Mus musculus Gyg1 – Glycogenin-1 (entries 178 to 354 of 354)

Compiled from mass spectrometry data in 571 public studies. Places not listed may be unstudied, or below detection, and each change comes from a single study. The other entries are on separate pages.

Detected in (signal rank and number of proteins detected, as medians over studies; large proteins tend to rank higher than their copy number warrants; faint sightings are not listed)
  liver — no. 2400 of 5300 (52 studies, middle half 1900 to 2800)
  brain — no. 2500 of 5700 (32 studies, middle half 2000 to 3000)
  cortical cultures (Mus musculus with Human alphaherpesvirus 1) — no. 2100 of 4100 (1 study)
  preMegE bone marrow progenitors — no. 2100 of 4200 (1 study)
  MPC3 cells — no. 1700 of 2500 (1 study)
  striatum — no. 2500 of 5700 (5 studies, 2300 to 5000)
  CLU177 cells — no. 2200 of 4100 (1 study)
  Th2 cells — no. 2800 of 7200 (2 studies, 2300 to 3400)
  mammary tumor cells — no. 1800 of 2800 (2 studies, 1600 to 2000)
  fibroblasts — no. 3000 of 7900 (1 study)
  naive CD8+ T cells — no. 2400 of 4700 (2 studies, 2200 to 2500)
  activated B cells — no. 3000 of 7800 (2 studies, 2900 to 3200)
  N9 microglia — no. 2800 of 6300 (1 study)
  liver endothelial cells — no. 2200 of 4100 (1 study)
  submandibular gland — no. 2200 of 3900 (1 study)
  cortico-hippocampal neurons — no. 2200 of 3800 (1 study)
  cerebral cortex — no. 2700 of 5600 (8 studies, middle half 1900 to 3200)
  MutuDC cells — no. 2900 of 6400 (1 study)
  liver-recruited macrophages — no. 2400 of 4600 (1 study)
  sublingual gland — no. 2200 of 3900 (1 study)
  lung fibroblasts — no. 3000 of 7100 (1 study)
  cortical GFP-negative cells — no. 2300 of 3900 (2 studies, 1800 to 2800)
  MEF cells — no. 2600 of 5100 (1 study)
  3T3-L1 adipocytes — no. 2000 of 3000 (1 study)
  glomerulus — no. 2400 of 4200 (3 studies, 1600 to 3400)
  embryonic cerebral cortex — no. 2900 of 6200 (2 studies, 2300 to 3500)
  hippocampal neurons — no. 3100 of 7300 (2 studies, 2800 to 3500)
  intestinal crypts — no. 2400 of 4100 (1 study)
  gastric epithelial cells — no. 2500 of 4400 (1 study)
  Th17 cells — no. 2100 of 3100 (1 study)
  cortical neurons — no. 2900 of 6000 (5 studies, 2000 to 4300)
  back skin — no. 2300 of 3600 (1 study)
  kidney — no. 2900 of 5800 (15 studies, middle half 2400 to 3300)
  spleen B cells — no. 3000 of 5900 (2 studies, 2900 to 3000)
  mesangial cells — no. 2300 of 3500 (1 study)
  Hepa 1-6 cells — no. 3400 of 7800 (1 study)
  olfactory bulb — no. 2800 of 5200 (2 studies, 2300 to 3400)
  primary hepatocytes — no. 2800 of 4900 (2 studies, 2400 to 3200)
  neocortex — no. 2800 of 5100 (1 study)
  hepatocytes — no. 3200 of 6600 (3 studies, 1300 to 4300)
  BMA3.1A7 cells — no. 3000 of 5500 (1 study)
  induced regulatory T cells — no. 2500 of 3800 (1 study)
  cecum — no. 2600 of 4200 (1 study)
  intestinal epithelial cells — no. 3500 of 7300 (1 study)
  testis — no. 3500 of 7200 (5 studies, 900 to 3700)
  embryonic stem cells — no. 3500 of 7200 (3 studies, 1700 to 4200)
  reprogrammed hepatocytes — no. 2600 of 3800 (1 study)
  kidney tubules — no. 3300 of 6100 (2 studies, 3200 to 3400)
  frontal cortex — no. 3200 of 5400 (2 studies, 2600 to 3700)
  T-cell blasts — no. 2800 of 4100 (1 study)
  colon epithelial cells — no. 3000 of 4700 (1 study)
  Ba/F3 cells — no. 3100 of 4900 (3 studies, 1900 to 3200)
  colon (Mus musculus with Citrobacter rodentium) — no. 3000 of 4700 (1 study)
  bone marrow pro/pre-B cells — no. 2900 of 4200 (1 study)
  retinal progenitor cells — no. 3200 of 4700 (1 study)
  liver sinusoidal endothelial cells — no. 3800 of 6500 (1 study)
  spermatogonia — no. 4000 of 7300 (1 study)
  iKras PDAC cells — no. 3400 of 5100 (1 study)
  podocytes — no. 4200 of 7400 (1 study)
  distal colon — no. 3900 of 6000 (1 study)
  B16-F10 cells — no. 4400 of 7400 (1 study)
  large intestine — no. 4300 of 7300 (1 study)
  proximal colon — no. 4000 of 5900 (1 study)
  embryo head — no. 4900 of 7400 (1 study)
  MIN6 cells — no. 5300 of 8300 (1 study)
  primary neurons — no. 5800 of 9200 (1 study)

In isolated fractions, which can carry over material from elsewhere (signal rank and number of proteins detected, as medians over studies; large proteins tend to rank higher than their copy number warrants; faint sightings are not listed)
  triceps brachii muscle, soluble fraction — no. 65 of 720 (1 study)
  brain, RNA-bound proteins (XRNAX) — no. 81 of 670 (1 study)
  skeletal muscle, soluble fraction — no. 180 of 3100 (1 study)
  skeletal muscle, insoluble fraction — no. 150 of 1800 (1 study)
  bone marrow neutrophils, neutrophil extracellular traps — no. 280 of 4600 (1 study)
  gastrocnemius muscle, soluble fraction — no. 280 of 4300 (1 study)
  cancer-associated fibroblasts, culture medium — no. 260 of 3400 (1 study)
  skeletal muscle, cytosol — no. 180 of 1500 (1 study)
  dental epithelium, nucleus — no. 270 of 2000 (1 study)
  bone marrow neutrophils, neutrophil extracellular traps (Mus musculus with SFTS virus) — no. 480 of 4200 (1 study)
  lung, nuclear extract — no. 660 of 7400 (1 study)
  heart left ventricle, soluble fraction — no. 480 of 3800 (1 study)
  bone marrow, cytoplasm — no. 800 of 7300 (1 study)
  heart, membranes — no. 820 of 4900 (1 study)
  cortical neurons, membranes — no. 530 of 1900 (1 study)
  lung, soluble fraction — no. 550 of 1900 (1 study)
  brain endothelial cells, culture medium — no. 580 of 2000 (1 study)
  small intestinal epithelial cells, cytosol — no. 970 of 4900 (1 study)
  heart, decellularized extracellular matrix — no. 750 of 2600 (1 study)
  gonadal white adipocytes, culture medium — no. 1300 of 6900 (1 study)
  mesothelial cells, cytosol — no. 1200 of 4200 (1 study)
  hippocampus, cytosol — no. 2100 of 7800 (1 study)
  bone marrow, membranes — no. 2400 of 8900 (1 study)

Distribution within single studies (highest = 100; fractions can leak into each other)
  2-cell embryo 100, metaphase II oocytes 91, germinal vesicle oocytes 89, 1-cell embryo 86, down to blastocyst 2
  lung 100, spleen 30, thymus 22
  4-cell embryo 100, late 2-cell embryo 97, late 1-cell embryo 82, morula 81, down to blastocyst 14
  cultured microglia 100, microglia 47, BV-2 cells 6
  skeletal muscle 100, heart 23, lung 20, bone marrow 11, down to stomach 3
  sciatic nerve 100, dorsal spinal cord 62, dorsal root ganglion 58, paw skin 23
  fractions of neural stem cells: cytosol 100, whole 51, nucleus 7
  fractions of 4T1 cells: large extracellular vesicles 100, blebbisomes 96, 2800 g pellet 74, small extracellular vesicles 73, down to motile vesicles 43

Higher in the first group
  MYCi361 vs untreated, both activated [primary B cells from mouse lymph nodes]: 1.5-fold (n=3)
  CPT1 inhibitor vs none, both under mTOR inhibitor for 5 days [single pre-implantation mouse embryos]: 2.3-fold (n=4)
  M1 polarisation vs M0, wild-type macrophages [conditioned medium (secretome) of cultured wild-type mouse bone marrow-derived macrophages]: 1.5-fold (n=4)
  chronic inflammation vs control, in CD11b-low precursors [Ly6C-high CD11b-low monocytes (homeostatic osteoclast precursors) sorted from bone marrow of mice]: 1.5-fold (n=4)
  germ-free vs conventional microbiota [cecum of adult female C57BL/6J mice]: 2.5-fold (n=7)
  C. rodentium-attached vs non-attached cells, CRM12 infection at 6 dpi [EpCAM+ colonic epithelial cells sorted from distal colon of C57BL/6 mice]: 1.5-fold (n=3)
  ZNG1 mutant vs wild type, both with Beng50 [cultured mouse cells with mutant ZNG1 vs cultured mouse cells with wild-type ZNG1]: 2.3-fold (n=4)
  72 h vs 0 h [mouse embryonic stem cell-derived gastruloids]: quantified only in 72 h (n=3)
  96 h vs 0 h [mouse embryonic stem cell-derived gastruloids]: quantified only in 96 h (n=3)
  120 h vs 0 h [mouse embryonic stem cell-derived gastruloids]: quantified only in 120 h (n=3)
  Bud23 knockout (Mck-Cre) vs Cre-negative littermate control [hearts of 26-day-old Bud23 fl/fl mice]: 2.2-fold (n=3)
  heterozygous Chchd10 mutant knock-in vs wild type [heart tissue of mice]: 2-fold (n=4)
  Barth syndrome model vs wild type, both given solvent [heart tissue of mice]: 2-fold (n=3)
  Taz knockout vs wild type, both on regular chow [heart of mice fed regular chow or nicotinamide riboside chow]: 2.1-fold (n=6)
  day 4 neutrophils vs day 0 progenitors, control cells [neutrophils differentiated from mouse Hoxb8 cells for 4 days vs mouse Hoxb8 cell-derived progenitors, before differentiation]: 2.7-fold (n=3)
  postnatal day 1 vs embryonic day 15.5, wild type [whole lenses of postnatal day 1 C57BL/6J mice vs whole lenses of embryonic day 15.5 C57BL/6J mice]: 1.7-fold (n=3)
  postnatal day 30 vs postnatal day 1, wild type [whole lenses of postnatal day 30 C57BL/6J mice vs whole lenses of postnatal day 1 C57BL/6J mice]: 1.7-fold (n=3)
  hepatocyte-specific Atg7 knockout vs control [cytoplasmic fraction of livers from 3-month-old C57BL/6 mice]: 1.6-fold
  hepatocyte Atg7 knockout with p62 S351A vs control [cytoplasmic fraction of livers from 3-month-old C57BL/6 mice]: 2-fold
  IL-4 vs untreated [cultured primary mouse mast cells]: 1.8-fold (n=4)
  IgE and IL-4 vs untreated [cultured primary mouse mast cells]: 1.9-fold (n=4)
  IL-4 and IL-33 vs untreated [cultured primary mouse mast cells]: 1.6-fold (n=4)
  IgE, IL-4 and IL-33 vs untreated [cultured primary mouse mast cells]: 1.8-fold (n=4)
  Ndufs4 knockout vs non-targeting control [allograft tumors of mouse melanoma cells grown in C57BL/6 mice]: 1.5-fold (n=4)
  valinomycin with oleic acid vs valinomycin alone [mouse NIH-3T3 fibroblasts]: quantified only in Valinomycin + oleic acid (n=3)
  postnatal day 5 vs day 2 [oocytes isolated from mouse ovaries]: 9.7-fold (n=6)
  postnatal day 10 vs day 5 [oocytes isolated from mouse ovaries]: 1.6-fold (n=6)
  postnatal day 15 vs day 10 [oocytes isolated from mouse ovaries]: 1.6-fold (n=6)
  Mfn2 knockout vs control, at 8 weeks [YFP-high sorted Purkinje neurons of mice]: 1.8-fold (n=3)
  cold (5 °C) vs thermoneutral (30 °C), 3 weeks [subcutaneous white adipose tissue of male C57BL/6J mice]: 2.1-fold (n=5)
  NHWD870 (4 mg/kg, 3 weeks) vs untreated [testis of six-week-old male C57 mice]: 1.4-fold (n=3)

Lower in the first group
  LPS + IL-4 stimulation vs naive [primary B cells from mouse lymph nodes, activated in culture]: 1.7-fold (n=3)
  activated vs naive [primary B cells from mouse lymph nodes]: 2-fold (n=3)
  LPS and IL-4 (24 h) vs naive [CD19+ B cells sorted from lymph nodes of adult C57BL/6 mice]: 1.7-fold (n=3)
  anti-CD40 + IL-4 (40 h) vs naive [B cells purified from lymph nodes of adult C57BL/6 mice]: 1.8-fold (n=3)
  anti-IgM + IL-4 (40 h) vs naive [B cells purified from lymph nodes of adult C57BL/6 mice]: 1.6-fold (n=3)
  blastocyst vs full-grown oocyte [blastocysts from C57BL/6J female x PWK/PhJ male mice, cultured in vitro from 8-cell embryos vs full-grown oocytes of C57BL/6J female mice]: 16-fold (n=2)
  12 weeks high-fat diet vs chow diet, in wild type [brown adipose tissue of mice]: 1.5-fold (n=4)
  Zbed6 knockout vs wild type [C2C12 mouse myoblast cells]: 2.2-fold
  wild-type C. rodentium-attached cells (6 dpi) vs uninfected [EpCAM+ colonic epithelial cells sorted from distal colon of C57BL/6 mice]: 1.5-fold (n=3)
  CRM12 C. rodentium-attached cells (6 dpi) vs uninfected [EpCAM+ colonic epithelial cells sorted from distal colon of C57BL/6 mice]: 1.6-fold (n=3)
  CYLD-deficient vs wild-type, day 3 of reprogramming [mouse embryonic fibroblasts and early iPSC colonies during reprogramming with Yamanaka factors]: 1.7-fold (n=3)
  CYLD-deficient vs wild-type, day 4 of reprogramming [mouse embryonic fibroblasts and early iPSC colonies during reprogramming with Yamanaka factors]: 2-fold (n=3)
  8 weeks high-fat diet vs 8 weeks regular chow [epididymal visceral white adipose tissue of mice]: 2.3-fold (n=5)
  4 weeks high-fat diet then 4 weeks chow vs 8 weeks regular chow [epididymal visceral white adipose tissue of mice]: 1.8-fold (n=5)
  K6W-Ub transgenic vs wild type, at postnatal day 1 [whole lenses of postnatal day 1 C57BL/6J mice]: 1.3-fold (n=3)
  AML1-ETO-driven vs MLL-AF9-driven leukemia [leukemia stem cell-enriched GFP+Kit+ bone marrow cells from mice transplanted with LSK cells transduced with an oncogene]: 2.1-fold (n=4)
  HCC recurrence vs no recurrence [distant normal liver tissue of mice with hepatocellular carcinoma]: 1.5-fold (n=7)
  day 21 vs day 7 of osteogenic differentiation [matrix vesicles isolated from extracellular matrix of MC3T3-E1 mouse osteoblast cultures]: 1.6-fold (n=3)
  osmotic stress (sucrose 450 mosm/L, 24 h) vs control medium, both mock transfected [mouse embryonic fibroblast (MEF) cells]: 1.7-fold (n=5)
  4F mini-oocytes (day 21) vs in vivo fully grown oocytes [oocyte-like cells (mini-oocytes) induced in culture from mouse embryonic stem cells vs fully grown oocytes collected from ovaries of mice]: 11-fold (n=3)
  8F mini-oocytes (day 21) vs in vivo fully grown oocytes [oocyte-like cells (mini-oocytes) induced in culture from mouse embryonic stem cells vs fully grown oocytes collected from ovaries of mice]: 5.9-fold (n=3)
  morula vs 8-cell embryo [mouse oocytes and pre-implantation embryos, zona pellucida removed]: 5.7-fold (n=2)
  E15.5 vs E14 [neocortex lysate of CD-1 mice]: 1.6-fold (n=3)
  anoxia vs normoxia, both in soft collagen matrix [NIH 3T3 mouse fibroblasts embedded in 3D collagen type I matrices]: 1.6-fold (n=3)
  14-week-old vs 4-week-old females [paw skin (dermis and epidermis) of C57BL/6J mice]: 1.8-fold (n=4)
  24 h 2D culture of primary hepatocytes vs whole liver [primary hepatocytes isolated from liver of adult male C57BL/6NTac mice and 2D-cultured vs liver of adult male C57BL/6NTac mice]: 1.5-fold (n=8)
  Pax6+/- mutant vs Pax6+/+ control, basal tears [tears of adult female mice]: 7.2-fold (n=5)

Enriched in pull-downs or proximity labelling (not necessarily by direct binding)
  anti-α1 IP vs anti-Gria2/3 control IP [immunoprecipitates from mouse hippocampus extract]: 18-fold (n=4)
  BIN1 isoform 1-TurboID vs cytosolic TurboID proximity labeling [streptavidin pull-downs of TurboID-biotinylated proteins from mouse N2a neuroblastoma cells stably expressing TurboID, labelled with 50 µM biotin for 30 min]: 2.2-fold (n=3)
  anti-α1 IP vs anti-Gria2/3 control IP [immunoprecipitates from mouse olfactory bulb extract]: 19-fold (n=4)
  APEX2 labeling vs APEX2-negative control [streptavidin pull-downs from striatum of adult mice with APEX2 expressed in dopaminergic neurons]: quantified only in Str APEX2 (n=4)

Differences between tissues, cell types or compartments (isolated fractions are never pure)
  MoVes vs large EVs [extracellular vesicles from mouse 4T1 breast cancer cells]: 2.6-fold lower (n=3)
  brain capillary fraction vs whole brain lysate [Mus musculus]: 3.6-fold lower (n=4)
  cTECs vs mTECs [Mus musculus]: 1.3-fold higher (n=3)
  kidney vs liver, ZT4 [Mus musculus nuclear extract]: 17-fold higher (n=3)
  kidney vs liver, ZT7 [Mus musculus nuclear extract]: 9.1-fold higher (n=3)
  abscess vs cortex, 4 days post infection [Mus musculus]: quantified only in Abscess 4 dpi (n=3)
  liver vs brain [Mus musculus]: 2-fold higher (n=2)
  liver vs brain [Mus musculus]: 2.5-fold lower (n=2)
  lung vs kidney [Mus musculus]: quantified only in lung (n=3)
  lung vs liver, ZT7 [Mus musculus nuclear extract]: 73-fold higher (n=3)
  lung vs liver, ZT10 [Mus musculus nuclear extract]: 6.7-fold higher (n=3)
  mesangial cells vs endothelial cells [Mus musculus]: 2.8-fold higher (n=5)
  nucleus vs whole cell input [mouse neural stem cells]: 6.8-fold lower (n=4)
  nucleus vs cytosol [mouse neural stem cells]: 13-fold lower (n=4)
  sorted mast cells vs total peritoneal exudate cells [Mus musculus]: 3.2-fold higher (n=6)
  pDC vs cDC2 [Mus musculus]: 1.7-fold lower (n=4)
  tendon vs central muscle [soleus muscle of mice, dissected into parts]: 2.4-fold lower (n=4)
  thymus vs spleen [Mus musculus]: 1.6-fold lower (n=3)